Homo sapiens TBKBP1 – TANK-binding kinase 1-binding protein 1 [A7MCY6]

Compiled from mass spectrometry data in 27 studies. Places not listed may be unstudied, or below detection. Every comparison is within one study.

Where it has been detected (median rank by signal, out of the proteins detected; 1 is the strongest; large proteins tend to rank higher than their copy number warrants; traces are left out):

  breast tumor [rank 2100 of 3200 (1 study)]
  iPSC-derived retinal pigment epithelium [rank 3700 of 7600 (1 study)]
  cancer cell lines [rank 3600 of 7300 (1 study)]
  blastocyst [rank 3300 of 5800 (1 study)]
  D283 Med cells [rank 5400 of 9600 (1 study)]

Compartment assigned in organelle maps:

  cytosol, including cytoskeleton [HCC827 cells, NCI-H322 cells]
  centrosome [HEK293 cells]
  cytosol [HEK293 cells]

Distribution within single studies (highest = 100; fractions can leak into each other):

  haematopoietic and lymphoid cancer cell lines 100, autonomic ganglia cancer cell lines 86, bone cancer cell lines 81, pleura cancer cell lines 71, down to stomach cancer cell lines 23
  MCF7 cells 100, CAL-51 cells 88, T47D cells 76, HCC1419 cells 48, down to SUM149PT cells 35
  SUP-B15 cells 100, SEM cells 70, MHH-CALL-4 cells 69, CCRF-SB cells 60, down to MOLT-14 cells 15

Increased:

  human HT-1080 fibrosarcoma cells | elesclomol with CuCl2 vs vehicle (DMSO) | 1.4x (n=3)
  human SEM B-cell acute lymphoblastic leukemia cells carrying an auxin-inducible degron on CTCF | CTCF degradation by IAA (24 h) vs untreated | 1.4x (n=3)
  human SEM B-cell acute lymphoblastic leukemia cells carrying an auxin-inducible degron on CTCF | CTCF degradation by IAA (48 h) vs untreated | 1.5x (n=3)
  human SH-SY5Y neuroblastoma cells | differentiation for 10 days vs undifferentiated, wild type | 1.7x (n=3)

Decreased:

  embryoid bodies differentiated from human HS980 embryonic stem cells vs human HS980 embryonic stem cells | embryoid body differentiation vs undifferentiated stem cells | 1.4x (n=3)
  human fibroblast cells | Sendai virus (8 h) vs uninfected | 1.4x (n=2)
  human induced pluripotent stem cell-derived retinal pigment epithelium monolayers | 12 h after enzymatic dissociation vs undissociated monolayer | 1.3x (n=3)
  human induced pluripotent stem cell-derived retinal pigment epithelium monolayers | 48 h after enzymatic dissociation vs undissociated monolayer | 1.6x (n=3)
  PMA-differentiated human THP-1 macrophages | MVA infection (4 h) vs mock-infected (4 h) | 1.5x (n=2)
  PMA-differentiated human THP-1 macrophages | MVA infection (12 h) vs mock-infected (12 h) | 1.9x (n=2)
  PMA-differentiated human THP-1 macrophages | MVA infection with cytosine arabinoside (12 h) vs mock-infected (12 h) | 2x (n=2)
  PMA-differentiated human THP-1 macrophages | heat-inactivated MVA (12 h) vs mock-infected (12 h) | 1.5x (n=2)

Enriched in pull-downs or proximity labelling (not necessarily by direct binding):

  GFP-Trap pull-downs from doxycycline-induced human Flp-In T-REx 293 cells | GFP-FIP200 pull-down vs GFP alone, complete medium | 42x (n=3)
  GFP-Trap pull-downs from doxycycline-induced human Flp-In T-REx 293 cells | GFP-FIP200 pull-down vs GFP alone, EBSS starvation for 2 h | 15x (n=3)
  streptavidin pull-downs of APEX2-labelled proteins from human HEK293 cells expressing APEX2-fused constructs | wild-type TTP-APEX2 pull-down vs GFP-APEX2 pull-down | 2.4x (n=3)
  GFP-Trap pull-downs from human HEK293 cells overexpressing EGFP-tagged constructs | EGFP-MAST1 truncation mast116 pull-down vs EGFP alone | 10x (n=3)
  GFP-Trap pull-downs from human HEK293 cells overexpressing EGFP-tagged constructs | EGFP-MAST1 truncation mast168 pull-down vs EGFP alone | 12x (n=3)
  streptavidin pull-downs from human HEK293T cells transiently expressing BirA* fusion proteins | BirA*-PHF21A pull-down vs BirA*-NLS | quantified only in PHF21A bait (n=3)
  streptavidin pull-downs from human HEK293T (Flp-In T-REx 293) cells with tetracycline-induced expression of the biotin ligase BirA*, grown with biotin | PSMA4-BirA* pull-down vs BirA* alone | 2.8x (n=4)
  streptavidin pull-downs from human HEK293T (Flp-In T-REx 293) cells with tetracycline-induced expression of the biotin ligase BirA*, grown with biotin | PSMC2-BirA* pull-down vs BirA* alone | 4.2x (n=4)
  streptavidin pull-downs of APEX2-labelled proteins from human HEK293T cells expressing APEX2 fusion constructs | wild-type ZFP36L1-APEX2 pull-down vs GFP-APEX2 control | 3.1x (n=3)

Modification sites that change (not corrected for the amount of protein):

  S184 phosphorylation (A7MCY6): human MIA PaCa-2 cells | 10% serum (10 min) vs untreated | 34x lower (n=4)
  S335 phosphorylation (A7MCY6): human MIA PaCa-2 pancreatic cancer cells | MRTX1257 (24 h) vs DMSO | 1.5x lower (n=4)
  S335 phosphorylation (A7MCY6): human pluripotent stem cells differentiating into cerebral organoids | 4 days vs 0 min of differentiation | 1.5x higher (n=4)
  S335 phosphorylation (A7MCY6): human pluripotent stem cells differentiating into cerebral organoids | 8 days vs 0 min of differentiation | 1.6x higher (n=4)
  S349 phosphorylation (A7MCY6): human ML-1 cells | 10% serum (10 min) vs untreated | 7.8x lower (n=4)
  S351 phosphorylation (A7MCY6): human ML-1 cells | 10% serum (10 min) vs untreated | 32x higher (n=4)
  S365 phosphorylation (A7MCY6): human cardiac myocytes (HCM) in culture | 10% serum (10 min) vs untreated | 2.6x lower (n=4)
  S365 phosphorylation (A7MCY6): human MIA PaCa-2 cells | 10% serum (10 min) vs untreated | 7.4x lower (n=4)
  S365 phosphorylation (A7MCY6): human ML-1 cells | 10% serum (10 min) vs untreated | 3.2x lower (n=4)
  S372 phosphorylation (A7MCY6): human cardiac myocytes (HCM) in culture | 10% serum (10 min) vs untreated | 3.1x lower (n=4)
  S393 phosphorylation (A7MCY6): human cardiac myocytes (HCM) in culture | 10% serum (10 min) vs untreated | 7.9x lower (n=4)
  S393 phosphorylation (A7MCY6): human ML-1 cells | 10% serum (10 min) vs untreated | 3.1x lower (n=4)
  S463 phosphorylation (A7MCY6): human MIA PaCa-2 cells | 10% serum (10 min) vs untreated | 16x lower (n=4)
  S504 phosphorylation (A7MCY6): human ML-1 cells | 10% serum (10 min) vs untreated | 2.6x lower (n=4)
  S534 phosphorylation (A7MCY6): human BT-474 cells | 10% serum (10 min) vs untreated | 2.4x higher (n=4)
  S534 phosphorylation (A7MCY6): human SU-DHL-4 cells | additional 10% serum (10 min) vs untreated | 14x higher (n=4)
  Y462 phosphorylation (A7MCY6): human cardiac myocytes (HCM) in culture | 10% serum (10 min) vs untreated | 4.1x lower (n=4)
  Y462 phosphorylation (A7MCY6): human MIA PaCa-2 cells | 10% serum (10 min) vs untreated | 3.7x lower (n=4)